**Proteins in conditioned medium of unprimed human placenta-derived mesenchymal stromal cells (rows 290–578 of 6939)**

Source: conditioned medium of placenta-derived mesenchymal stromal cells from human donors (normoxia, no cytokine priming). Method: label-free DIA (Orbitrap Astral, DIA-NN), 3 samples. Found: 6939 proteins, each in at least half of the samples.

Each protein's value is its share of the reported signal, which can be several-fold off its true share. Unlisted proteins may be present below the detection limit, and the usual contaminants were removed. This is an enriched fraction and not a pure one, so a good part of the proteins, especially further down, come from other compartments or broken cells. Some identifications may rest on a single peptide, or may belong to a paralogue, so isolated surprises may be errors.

290. PRRC2C (Protein PRRC2C) [0.048%, annotated in: cytoplasm and stress granule]
291. FST (Follistatin) [0.047%, annotated in: secreted and nucleus]
292. RPL17 (Large ribosomal subunit protein uL22) [0.047%, annotated in: cytoplasm]
293. ACLY (ATP-citrate synthase) [0.047%, annotated in: cytoplasm and cytosol]
294. ARPC5 (Actin-related protein 2/3 complex subunit 5) [0.047%, annotated in: cytoplasm and cytoskeleton]
295. PRDX5 (Peroxiredoxin-5, mitochondrial) [0.047%, annotated in: mitochondrion and cytoplasm]
296. HNRNPD (Heterogeneous nuclear ribonucleoprotein D0) [0.047%, annotated in: nucleus and cytoplasm]
297. YWHAB (14-3-3 protein beta/alpha) [0.047%, annotated in: cytoplasm and melanosome]
298. KPNB1 (Importin subunit beta-1) [0.047%, annotated in: cytoplasm and nucleus]
299. CD9 (CD9 antigen) [0.046%, annotated in: cell membrane and membrane]
300. EDIL3 (EGF-like repeat and discoidin I-like domain-containing protein 3) [0.046%, annotated in: secreted]
301. C1RL (Complement C1r subcomponent-like protein) [0.046%, annotated in: secreted]
302. FABP5 (Fatty acid-binding protein 5) [0.046%, annotated in: cytoplasm and nucleus]
303. MYL12A (Myosin regulatory light chain 12A) [0.046%]
304. GNAS (Guanine nucleotide-binding protein G(s) subunit alpha isoforms XLas) [0.046%, annotated in: cell membrane and apical cell membrane]
305. PRKCSH (Glucosidase 2 subunit beta) [0.046%, annotated in: endoplasmic reticulum]
306. IMPA1 (Inositol monophosphatase 1) [0.046%, annotated in: cytoplasm]
307. CD81 (CD81 antigen) [0.046%, annotated in: cell membrane and basolateral cell membrane]
308. ARF1 (ADP-ribosylation factor 1) [0.046%, annotated in: Golgi and synapse]
309. UBA1 (Ubiquitin-like modifier-activating enzyme 1) [0.045%, annotated in: cytoplasm and mitochondrion]
310. RPS3 (Small ribosomal subunit protein uS3) [0.045%, annotated in: cytoplasm and nucleus]
311. NT5E (5'-nucleotidase) [0.045%, annotated in: cell membrane]
312. RPL27A (Large ribosomal subunit protein uL15) [0.045%, annotated in: cytoplasm]
313. HMGA1 (High mobility group protein HMG-I/HMG-Y) [0.045%, annotated in: nucleus and chromosome]
314. PTBP1 (Polypyrimidine tract-binding protein 1) [0.045%, annotated in: nucleus]
315. UBAC2 (Ubiquitin-associated domain-containing protein 2) [0.045%, annotated in: endoplasmic reticulum]
316. EIF4A3 (Eukaryotic initiation factor 4A-III) [0.044%, annotated in: nucleus and cytoplasm]
317. ERO1A (ERO1-like protein alpha) [0.044%, annotated in: endoplasmic reticulum and Golgi]
318. ERH (Enhancer of rudimentary homolog) [0.044%, annotated in: nucleus]
319. ARPC1B (Actin-related protein 2/3 complex subunit 1B) [0.043%, annotated in: cytoplasm and cytoskeleton]
320. SDF4 (45 kDa calcium-binding protein) [0.043%, annotated in: Golgi and cytoplasm]
321. ARHGDIA (Rho GDP-dissociation inhibitor 1) [0.043%, annotated in: cytoplasm]
322. MYDGF (Myeloid-derived growth factor) [0.042%, annotated in: secreted and endoplasmic reticulum]
323. MVP (Major vault protein) [0.042%, annotated in: cytoplasm and nucleus]
324. PSMA4 (Proteasome subunit alpha type-4) [0.042%, annotated in: cytoplasm and nucleus]
325. H2BC26 (Histone H2B type 3-B) [0.042%, annotated in: nucleus and chromosome]
326. VAT1 (Synaptic vesicle membrane protein VAT-1 homolog) [0.041%, annotated in: cytoplasm and mitochondrion]
327. RPS9 (Small ribosomal subunit protein uS4) [0.04%, annotated in: cytoplasm and nucleus]
328. TP53I3 (Quinone oxidoreductase PIG3) [0.04%]
329. RPL3 (Large ribosomal subunit protein uL3) [0.04%, annotated in: nucleus and nucleolus]
330. CCT3 (T-complex protein 1 subunit gamma) [0.04%, annotated in: cytoplasm]
331. RPL7A (Large ribosomal subunit protein eL8) [0.04%, annotated in: cytoplasm]
332. GLO1 (Lactoylglutathione lyase) [0.04%]
333. CYCS (Cytochrome c) [0.04%, annotated in: mitochondrion]
334. MYO1C (Unconventional myosin-Ic) [0.04%, annotated in: cytoplasm and nucleus]
335. ATP5F1A (ATP synthase F(1) complex subunit alpha, mitochondrial) [0.039%, annotated in: mitochondrion and cell membrane]
336. PEBP1 (Phosphatidylethanolamine-binding protein 1) [0.039%, annotated in: cytoplasm]
337. CTSD (Cathepsin D) [0.039%, annotated in: lysosome and melanosome]
338. PRDX3 (Thioredoxin-dependent peroxide reductase, mitochondrial) [0.039%, annotated in: mitochondrion and cytoplasm]
339. MFAP2 (Microfibrillar-associated protein 2) [0.039%, annotated in: secreted and extracellular space]
340. CCT6A (T-complex protein 1 subunit zeta) [0.039%, annotated in: cytoplasm]
341. RCN3 (Reticulocalbin-3) [0.039%, annotated in: endoplasmic reticulum]
342. GAS6 (Growth arrest-specific protein 6) [0.039%, annotated in: secreted]
343. C1QBP (Complement component 1 Q subcomponent-binding protein, mitochondrial) [0.038%, annotated in: mitochondrion and nucleus]
344. RPS4X (Small ribosomal subunit protein eS4, X isoform) [0.038%, annotated in: cytoplasm and nucleus]
345. CDH11 (Cadherin-11) [0.038%, annotated in: cell membrane]
346. PSMA5 (Proteasome subunit alpha type-5) [0.038%, annotated in: cytoplasm and nucleus]
347. MDH1 (Malate dehydrogenase, cytoplasmic) [0.038%, annotated in: cytoplasm and cytosol]
348. RPL24 (Large ribosomal subunit protein eL24) [0.038%, annotated in: cytoplasm]
349. PRKDC (DNA-dependent protein kinase catalytic subunit) [0.038%, annotated in: nucleus and nucleolus]
350. IQGAP1 (Ras GTPase-activating-like protein IQGAP1) [0.038%, annotated in: cell membrane and nucleus]
351. SEPTIN11 (Septin-11) [0.038%, annotated in: cytoplasm and cytoskeleton]
352. GNB1 (Guanine nucleotide-binding protein G(I)/G(S)/G(T) subunit beta-1) [0.038%]
353. SLC3A2 (Amino acid transporter heavy chain SLC3A2) [0.038%, annotated in: apical cell membrane and cell membrane]
354. TXNDC17 (Thioredoxin domain-containing protein 17) [0.037%, annotated in: cytoplasm]
355. RAP1A (Ras-related protein Rap-1A) [0.037%, annotated in: cell membrane and cytoplasm]
356. RDX (Radixin) [0.037%, annotated in: cell membrane and cytoplasm]
357. RPS10 (Small ribosomal subunit protein eS10) [0.037%, annotated in: cytoplasm and nucleus]
358. MMP14 (Matrix metalloproteinase-14) [0.037%, annotated in: cell membrane and melanosome]
359. RPL7 (Large ribosomal subunit protein uL30) [0.037%, annotated in: cytoplasm]
360. GGH (Gamma-glutamyl hydrolase) [0.036%, annotated in: secreted and extracellular space]
361. FSTL3 (Follistatin-related protein 3) [0.036%, annotated in: secreted and nucleus]
362. RPS2 (Small ribosomal subunit protein uS5) [0.036%, annotated in: cytoplasm and nucleus]
363. RPS25 (Small ribosomal subunit protein eS25) [0.036%, annotated in: cytoplasm]
364. IGF2 (Insulin-like growth factor 2) [0.036%, annotated in: secreted]
365. EHD1 (EH domain-containing protein 1) [0.036%, annotated in: recycling endosome membrane and early endosome membrane]
366. GARS1 (Glycine--tRNA ligase) [0.036%, annotated in: cytoplasm and cell projection]
367. SEPTIN7 (Septin-7) [0.036%, annotated in: cytoplasm and chromosome]
368. UBE2V1 (Ubiquitin-conjugating enzyme E2 variant 1) [0.035%, annotated in: nucleus]
369. SPTBN1 (Spectrin beta chain, non-erythrocytic 1) [0.035%, annotated in: cytoplasm and cytoskeleton]
370. SEMA7A (Semaphorin-7A) [0.035%, annotated in: cell membrane]
371. SND1 (Staphylococcal nuclease domain-containing protein 1) [0.035%, annotated in: cytoplasm and nucleus]
372. ZYX (Zyxin) [0.035%, annotated in: cytoplasm and cytoskeleton]
373. PSMB1 (Proteasome subunit beta type-1) [0.035%, annotated in: cytoplasm and nucleus]
374. NUTF2 (Nuclear transport factor 2) [0.035%, annotated in: cytoplasm and cytosol]
375. LGALS3 (Galectin-3) [0.035%, annotated in: cytoplasm and nucleus]
376. SORD (Sorbitol dehydrogenase) [0.035%, annotated in: mitochondrion and cell projection]
377. HSP90AB2P (Putative heat shock protein HSP 90-beta 2) [0.035%, annotated in: cytoplasm]
378. CSE1L (Exportin-2) [0.035%, annotated in: cytoplasm and nucleus]
379. SLC25A6 (ADP/ATP translocase 3) [0.035%, annotated in: mitochondrion and membrane]
380. CORO1C (Coronin-1C) [0.035%, annotated in: cell membrane and cell projection]
381. EFEMP2 (EGF-containing fibulin-like extracellular matrix protein 2) [0.034%, annotated in: secreted and extracellular space]
382. ARF4 (ADP-ribosylation factor 4) [0.034%, annotated in: Golgi and membrane]
383. RPL15 (Large ribosomal subunit protein eL15) [0.034%, annotated in: cytoplasm]
384. PDIA4 (Protein disulfide-isomerase A4) [0.034%, annotated in: endoplasmic reticulum and melanosome]
385. RPL13 (Large ribosomal subunit protein eL13) [0.034%, annotated in: cytoplasm]
386. STMN1 (Stathmin) [0.034%, annotated in: cytoplasm and cytoskeleton]
387. SNRPE (Small nuclear ribonucleoprotein E) [0.034%, annotated in: cytoplasm and cytosol]
388. SNRPB (Small nuclear ribonucleoprotein-associated proteins B and B') [0.034%, annotated in: cytoplasm and cytosol]
389. EZR (Ezrin) [0.034%, annotated in: apical cell membrane and cell projection]
390. RBPJ (Recombining binding protein suppressor of hairless) [0.034%, annotated in: nucleus and cytoplasm]
391. GANAB (Neutral alpha-glucosidase AB) [0.034%, annotated in: endoplasmic reticulum and Golgi]
392. PLTP (Phospholipid transfer protein) [0.033%, annotated in: secreted and nucleus]
393. SRPX (Sushi repeat-containing protein SRPX) [0.033%, annotated in: cell surface]
394. CCT8 (T-complex protein 1 subunit theta) [0.033%, annotated in: cytoplasm and cytoskeleton]
395. NAP1L1 (Nucleosome assembly protein 1-like 1) [0.033%, annotated in: nucleus and melanosome]
396. EHD2 (EH domain-containing protein 2) [0.033%, annotated in: cell membrane and membrane]
397. ATP6AP1 (V-type proton ATPase subunit S1) [0.033%, annotated in: endoplasmic reticulum and cytoplasmic vesicle]
398. SDHA (Succinate dehydrogenase [ubiquinone] flavoprotein subunit, mitochondrial) [0.033%, annotated in: mitochondrion]
399. SOD1 (Superoxide dismutase [Cu-Zn]) [0.033%, annotated in: cytoplasm and nucleus]
400. ANP32B (Acidic leucine-rich nuclear phosphoprotein 32 family member B) [0.033%, annotated in: nucleus and cytoplasm]
401. RPL5 (Large ribosomal subunit protein uL18) [0.032%, annotated in: cytoplasm and nucleus]
402. LARP1 (La-related protein 1) [0.032%, annotated in: cytoplasm and cytoplasmic granule]
403. PPP1CB (Serine/threonine-protein phosphatase PP1-beta catalytic subunit) [0.032%, annotated in: cytoplasm and nucleus]
404. CP (Ceruloplasmin) [0.032%, annotated in: secreted]
405. LAMA4 (Laminin subunit alpha-4) [0.032%, annotated in: secreted and extracellular space]
406. MTPN (Myotrophin) [0.032%, annotated in: cytoplasm and nucleus]
407. DPYSL2 (Dihydropyrimidinase-related protein 2) [0.032%, annotated in: cytoplasm and cytosol]
408. RPS18 (Small ribosomal subunit protein uS13) [0.032%, annotated in: cytoplasm]
409. PSMA3 (Proteasome subunit alpha type-3) [0.032%, annotated in: cytoplasm and nucleus]
410. CFB (Complement factor B) [0.032%, annotated in: secreted and cell surface]
411. DAG1 (Dystroglycan 1) [0.032%, annotated in: secreted and extracellular space]
412. LRPPRC (Leucine-rich PPR motif-containing protein, mitochondrial) [0.031%, annotated in: mitochondrion and nucleus]
413. NQO1 (NAD(P)H dehydrogenase [quinone] 1) [0.031%, annotated in: cytoplasm and cytosol]
414. PABPC1 (Polyadenylate-binding protein 1) [0.031%, annotated in: cytoplasm and stress granule]
415. DPYSL3 (Dihydropyrimidinase-related protein 3) [0.031%, annotated in: cytoplasm and cell projection]
416. RPS8 (Small ribosomal subunit protein eS8) [0.031%, annotated in: cytoplasm and membrane]
417. RAC2 (Ras-related C3 botulinum toxin substrate 2) [0.031%, annotated in: cytoplasm]
418. SEC23A (Protein transport protein Sec23A) [0.031%, annotated in: cytoplasmic vesicle and copii-coated vesicle membrane]
419. BSG (Basigin) [0.031%, annotated in: melanosome and cell membrane]
420. TFPI (Tissue factor pathway inhibitor) [0.031%, annotated in: secreted and microsome membrane]
421. CUTA (Protein CutA) [0.031%]
422. SEPTIN2 (Septin-2) [0.031%, annotated in: cytoplasm and cytoskeleton]
423. CCT2 (T-complex protein 1 subunit beta) [0.031%, annotated in: cytoplasm]
424. EPRS1 (Bifunctional glutamate/proline--tRNA ligase) [0.031%, annotated in: cytoplasm and cytosol]
425. RPL11 (Large ribosomal subunit protein uL5) [0.031%, annotated in: nucleus and nucleolus]
426. FAH (Fumarylacetoacetase) [0.03%]
427. RPS20 (Small ribosomal subunit protein uS10) [0.03%, annotated in: cytoplasm]
428. EEA1 (Early endosome antigen 1) [0.03%, annotated in: cytoplasm and early endosome membrane]
429. COPE (Coatomer subunit epsilon) [0.03%, annotated in: cytoplasm and Golgi]
430. RAB1A (Ras-related protein Rab-1A) [0.03%, annotated in: Golgi and endoplasmic reticulum]
431. ACBD3 (Golgi resident protein GCP60) [0.03%, annotated in: Golgi and mitochondrion]
432. TIMP3 (Metalloproteinase inhibitor 3) [0.03%, annotated in: secreted and extracellular space]
433. TPM2 (Tropomyosin beta chain) [0.03%, annotated in: cytoplasm and cytoskeleton]
434. BMP1 (Bone morphogenetic protein 1) [0.03%, annotated in: Golgi and secreted]
435. HSP90AB4P (Putative heat shock protein HSP 90-beta 4) [0.03%, annotated in: cytoplasm]
436. DBI (Acyl-CoA-binding protein) [0.03%, annotated in: endoplasmic reticulum and Golgi]
437. RPS23 (Small ribosomal subunit protein uS12) [0.03%, annotated in: cytoplasm and cytosol]
438. RPL27 (Large ribosomal subunit protein eL27) [0.03%, annotated in: cytoplasm and cytosol]
439. CCT4 (T-complex protein 1 subunit delta) [0.03%, annotated in: cytoplasm and melanosome]
440. LRRC59 (Leucine-rich repeat-containing protein 59) [0.029%, annotated in: microsome membrane and endoplasmic reticulum]
441. CAPNS1 (Calpain small subunit 1) [0.029%, annotated in: cytoplasm and cell membrane]
442. VDAC1 (Non-selective voltage-gated ion channel VDAC1) [0.029%, annotated in: mitochondrion and cell membrane]
443. NECTIN2 (Nectin-2) [0.029%, annotated in: cell membrane]
444. PSMB3 (Proteasome subunit beta type-3) [0.029%, annotated in: cytoplasm and nucleus]
445. CXCL3 (C-X-C motif chemokine 3) [0.029%, annotated in: secreted]
446. GART (Trifunctional purine biosynthetic protein adenosine-3) [0.029%]
447. VDAC2 (Non-selective voltage-gated ion channel VDAC2) [0.029%, annotated in: mitochondrion and membrane]
448. RPS3A (Small ribosomal subunit protein eS1) [0.029%, annotated in: cytoplasm and nucleus]
449. PSMA7 (Proteasome subunit alpha type-7) [0.029%, annotated in: cytoplasm and nucleus]
450. GPC1 (Glypican-1) [0.029%, annotated in: cell membrane and endosome]
451. CNN2 (Calponin-2) [0.029%]
452. HNRNPR (Heterogeneous nuclear ribonucleoprotein R) [0.029%, annotated in: nucleus and microsome]
453. TUBA3C/TUBA3D (Tubulin alpha-3C chain) [0.029%, annotated in: cytoplasm and cytoskeleton]
454. CACNA2D1 (Voltage-dependent calcium channel subunit alpha-2/delta-1) [0.029%, annotated in: membrane and cell membrane]
455. NACA (Nascent polypeptide-associated complex subunit alpha, muscle-specific form) [0.029%, annotated in: cytoplasm and nucleus]
456. RPL35A (Large ribosomal subunit protein eL33) [0.029%, annotated in: cytoplasm]
457. CAPZB (F-actin-capping protein subunit beta) [0.029%, annotated in: cytoplasm and cytoskeleton]
458. MAN1A1 (Mannosyl-oligosaccharide 1,2-alpha-mannosidase IA) [0.029%, annotated in: Golgi]
459. CDH13 (Cadherin-13) [0.028%, annotated in: cell membrane and cytoplasm]
460. MAPRE1 (Microtubule-associated protein RP/EB family member 1) [0.028%, annotated in: cytoplasm and cytoskeleton]
461. COL4A3 (Collagen alpha-3(IV) chain) [0.028%, annotated in: secreted and extracellular space]
462. RPL6 (Large ribosomal subunit protein eL6) [0.028%, annotated in: cytoplasm and cytosol]
463. PSMB6 (Proteasome subunit beta type-6) [0.028%, annotated in: cytoplasm and nucleus]
464. PLOD3 (Multifunctional procollagen lysine hydroxylase and glycosyltransferase LH3) [0.028%, annotated in: rough endoplasmic reticulum and endoplasmic reticulum]
465. RPL14 (Large ribosomal subunit protein eL14) [0.028%, annotated in: cytoplasm]
466. RPL36 (Large ribosomal subunit protein eL36) [0.028%, annotated in: cytoplasm and cytosol]
467. PCNA (Proliferating cell nuclear antigen) [0.028%, annotated in: nucleus]
468. RPS5 (Small ribosomal subunit protein uS7) [0.028%, annotated in: cytoplasm and nucleus]
469. RNH1 (Ribonuclease inhibitor) [0.028%, annotated in: cytoplasm and nucleus]
470. PSMD13 (26S proteasome non-ATPase regulatory subunit 13) [0.028%]
471. PSMD2 (26S proteasome non-ATPase regulatory subunit 2) [0.028%]
472. RPL34 (Large ribosomal subunit protein eL34) [0.028%, annotated in: cytoplasm and cytosol]
473. PNP (Purine nucleoside phosphorylase) [0.028%, annotated in: cytoplasm]
474. CTSL (Procathepsin L) [0.028%, annotated in: lysosome and apical cell membrane]
475. SRPX2 (Sushi repeat-containing protein SRPX2) [0.028%, annotated in: secreted and cytoplasm]
476. RBMX (RNA-binding motif protein, X chromosome) [0.028%, annotated in: nucleus]
477. ADK (Adenosine kinase) [0.028%, annotated in: nucleus and cytoplasm]
478. MRC2 (C-type mannose receptor 2) [0.028%, annotated in: membrane]
479. RBM3 (RNA-binding protein 3) [0.028%, annotated in: nucleus and cytoplasm]
480. CCT5 (T-complex protein 1 subunit epsilon) [0.028%, annotated in: cytoplasm and cytoskeleton]
481. COL18A1 (Collagen alpha-1(XVIII) chain) [0.028%, annotated in: secreted and extracellular space]
482. RAB2A (Ras-related protein Rab-2A) [0.028%, annotated in: endoplasmic reticulum and melanosome]
483. SUMO3 (Small ubiquitin-related modifier 3) [0.027%, annotated in: cytoplasm and nucleus]
484. GDI1 (Rab GDP dissociation inhibitor alpha) [0.027%, annotated in: cytoplasm and Golgi]
485. CANX (Calnexin) [0.027%, annotated in: endoplasmic reticulum and mitochondrion]
486. RCN1 (Reticulocalbin-1) [0.027%, annotated in: endoplasmic reticulum]
487. CCT7 (T-complex protein 1 subunit eta) [0.027%, annotated in: cytoplasm]
488. BANF1 (Barrier-to-autointegration factor) [0.027%, annotated in: nucleus and chromosome]
489. CSF1 (Macrophage colony-stimulating factor 1) [0.027%, annotated in: cell membrane and secreted]
490. KTN1 (Kinectin) [0.027%, annotated in: endoplasmic reticulum]
491. LASP1 (LIM and SH3 domain protein 1) [0.027%, annotated in: cytoplasm and cell cortex]
492. PSMD11 (26S proteasome non-ATPase regulatory subunit 11) [0.027%, annotated in: nucleus and cytoplasm]
493. SERPINB1 (Leukocyte elastase inhibitor) [0.027%, annotated in: secreted and cytoplasm]
494. SERPINB6 (Serpin B6) [0.026%, annotated in: cytoplasm]
495. HNRNPAB (Heterogeneous nuclear ribonucleoprotein A/B) [0.026%, annotated in: nucleus and cytoplasm]
496. SPTAN1 (Spectrin alpha chain, non-erythrocytic 1) [0.026%, annotated in: cytoplasm and cytoskeleton]
497. ST13P5 (Putative protein FAM10A5) [0.026%, annotated in: cytoplasm]
498. HSPA4 (Heat shock 70 kDa protein 4) [0.026%, annotated in: cytoplasm]
499. CTSC (Dipeptidyl peptidase 1) [0.026%, annotated in: lysosome]
500. PFKP (ATP-dependent 6-phosphofructokinase, platelet type) [0.026%, annotated in: cytoplasm]
501. CKAP4 (Cytoskeleton-associated protein 4) [0.026%, annotated in: endoplasmic reticulum and cell membrane]
502. RPS26 (Small ribosomal subunit protein eS26) [0.026%, annotated in: cytoplasm and cytosol]
503. ALDH1A3 (Retinaldehyde dehydrogenase 3) [0.026%, annotated in: cytoplasm]
504. PAFAH1B2 (Platelet-activating factor acetylhydrolase IB subunit alpha2) [0.026%, annotated in: cytoplasm]
505. HSPA1L (Heat shock 70 kDa protein 1-like) [0.026%]
506. PSME2 (Proteasome activator complex subunit 2) [0.026%]
507. PSME1 (Proteasome activator complex subunit 1) [0.026%]
508. PPFIBP1 (Liprin-beta-1) [0.026%, annotated in: cytoplasm and cell cortex]
509. PFDN5 (Prefoldin subunit 5) [0.026%, annotated in: nucleus and cytoplasm]
510. HSPA9 (Stress-70 protein, mitochondrial) [0.026%, annotated in: mitochondrion and nucleus]
511. RPS11 (Small ribosomal subunit protein uS17) [0.025%, annotated in: cytoplasm and nucleus]
512. TGFB1 (Transforming growth factor beta-1 proprotein) [0.025%, annotated in: secreted and extracellular space]
513. NNMT (Nicotinamide N-methyltransferase) [0.025%, annotated in: cytoplasm]
514. IPO5 (Importin-5) [0.025%, annotated in: cytoplasm and nucleus]
515. NPEPPS (Puromycin-sensitive aminopeptidase) [0.025%, annotated in: cytoplasm and cytosol]
516. FBLN5 (Fibulin-5) [0.025%, annotated in: secreted and extracellular space]
517. RPL30 (Large ribosomal subunit protein eL30) [0.025%, annotated in: cytoplasm]
518. CALD1 (Caldesmon) [0.025%, annotated in: cytoplasm and cytoskeleton]
519. SRSF3 (Serine/arginine-rich splicing factor 3) [0.025%, annotated in: nucleus and cytoplasm]
520. PABPC4 (Polyadenylate-binding protein 4) [0.025%, annotated in: cytoplasm]
521. ADH5 (Alcohol dehydrogenase class-3) [0.025%, annotated in: cytoplasm]
522. ILF2 (Interleukin enhancer-binding factor 2) [0.025%, annotated in: nucleus and nucleolus]
523. GDF15 (Growth/differentiation factor 15) [0.025%, annotated in: secreted]
524. DSP (Desmoplakin) [0.025%, annotated in: cell junction and desmosome]
525. SARS1 (Serine--tRNA ligase, cytoplasmic) [0.025%, annotated in: cytoplasm and nucleus]
526. ANP32A (Acidic leucine-rich nuclear phosphoprotein 32 family member A) [0.025%, annotated in: nucleus and cytoplasm]
527. PSMA2 (Proteasome subunit alpha type-2) [0.025%, annotated in: cytoplasm and nucleus]
528. YWHAH (14-3-3 protein eta) [0.025%]
529. HK1 (Hexokinase-1) [0.025%, annotated in: mitochondrion and cytoplasm]
530. NIBAN2 (Protein Niban 2) [0.025%, annotated in: cytoplasm and cytosol]
531. PTGES3 (Prostaglandin E synthase 3) [0.025%, annotated in: cytoplasm]
532. EXT1 (Exostosin-1) [0.025%, annotated in: Golgi and endoplasmic reticulum]
533. ABRACL (Costars family protein ABRACL) [0.025%]
534. TCP1 (T-complex protein 1 subunit alpha) [0.025%, annotated in: cytoplasm and cytosol]
535. STIP1 (Stress-induced-phosphoprotein 1) [0.024%, annotated in: cytoplasm and nucleus]
536. RBBP7 (Histone-binding protein RBBP7) [0.024%, annotated in: nucleus]
537. RTN4 (Reticulon-4) [0.024%, annotated in: endoplasmic reticulum and cell membrane]
538. RPL18A (Large ribosomal subunit protein eL20) [0.024%, annotated in: cytoplasm]
539. GNAI2 (Guanine nucleotide-binding protein G(i) subunit alpha-2) [0.024%, annotated in: cytoplasm and cytoskeleton]
540. RPL21 (Large ribosomal subunit protein eL21) [0.024%, annotated in: cytoplasm and cytosol]
541. PARD3 (Partitioning defective 3 homolog) [0.024%, annotated in: cytoplasm and endomembrane system]
542. AK3 (GTP:AMP phosphotransferase AK3, mitochondrial) [0.024%, annotated in: mitochondrion]
543. IARS1 (Isoleucine--tRNA ligase, cytoplasmic) [0.024%, annotated in: cytoplasm and cytosol]
544. SYNCRIP (Heterogeneous nuclear ribonucleoprotein Q) [0.024%, annotated in: cytoplasm and microsome]
545. ITGA3 (Integrin alpha-3) [0.024%, annotated in: cell membrane and cell projection]
546. PRNP (Major prion protein) [0.024%, annotated in: cell membrane and Golgi]
547. CSRP1 (Cysteine and glycine-rich protein 1) [0.024%, annotated in: nucleus]
548. PSMB5 (Proteasome subunit beta type-5) [0.024%, annotated in: cytoplasm and nucleus]
549. HMGB1 (High mobility group protein B1) [0.024%, annotated in: nucleus and chromosome]
550. APOE (Apolipoprotein E) [0.024%, annotated in: secreted and extracellular space]
551. G3BP1 (Ras GTPase-activating protein-binding protein 1) [0.024%, annotated in: cytoplasm and cytosol]
552. C4B (Complement C4-B) [0.024%, annotated in: secreted and synapse]
553. CLIC4 (Chloride intracellular channel protein 4) [0.024%, annotated in: cytoplasm and cytoskeleton]
554. RAB33B (Ras-related protein Rab-33B) [0.024%, annotated in: Golgi and preautophagosomal structure membrane]
555. RALB (Ras-related protein Ral-B) [0.024%, annotated in: cell membrane and midbody]
556. GBE1 (1,4-alpha-glucan-branching enzyme) [0.024%]
557. LMAN2 (Vesicular integral-membrane protein VIP36) [0.024%, annotated in: endoplasmic reticulum and Golgi]
558. QDPR (Dihydropteridine reductase) [0.023%]
559. LAMA5 (Laminin subunit alpha-5) [0.023%, annotated in: secreted and extracellular space]
560. HEXB (Beta-hexosaminidase subunit beta) [0.023%, annotated in: lysosome and cytoplasmic vesicle]
561. MAP1B (Microtubule-associated protein 1B) [0.023%, annotated in: cytoplasm and cytoskeleton]
562. S100A13 (Protein S100-A13) [0.023%, annotated in: cytoplasm and secreted]
563. UAP1 (UDP-N-acetylhexosamine pyrophosphorylase) [0.023%, annotated in: cytoplasm and cytosol]
564. PDLIM7 (PDZ and LIM domain protein 7) [0.023%, annotated in: cytoplasm and cytoskeleton]
565. COMP (Cartilage oligomeric matrix protein) [0.023%, annotated in: secreted and extracellular space]
566. NRP1 (Neuropilin-1) [0.023%, annotated in: secreted and mitochondrion]
567. CD109 (CD109 antigen) [0.023%, annotated in: cell membrane]
568. SEPTIN9 (Septin-9) [0.023%, annotated in: cytoplasm and cytoskeleton]
569. CCDC22 (Coiled-coil domain-containing protein 22) [0.023%, annotated in: endosome and cytoplasm]
570. TOLLIP (Toll-interacting protein) [0.023%, annotated in: cytoplasm and endosome]
571. PRSS23 (Serine protease 23) [0.023%, annotated in: secreted]
572. CD151 (CD151 antigen) [0.023%, annotated in: cell membrane]
573. NAMPT (Nicotinamide phosphoribosyltransferase) [0.023%, annotated in: nucleus and cytoplasm]
574. RHOA (Transforming protein RhoA) [0.023%, annotated in: cell membrane and cytoplasm]
575. DDX17 (Probable ATP-dependent RNA helicase DDX17) [0.023%, annotated in: nucleus and nucleolus]
576. DDOST (Dolichyl-diphosphooligosaccharide--protein glycosyltransferase 48 kDa subunit) [0.022%, annotated in: endoplasmic reticulum]
577. ANGPTL2 (Angiopoietin-related protein 2) [0.022%, annotated in: secreted]
578. PDLIM5 (PDZ and LIM domain protein 5) [0.022%, annotated in: postsynaptic density and presynapse]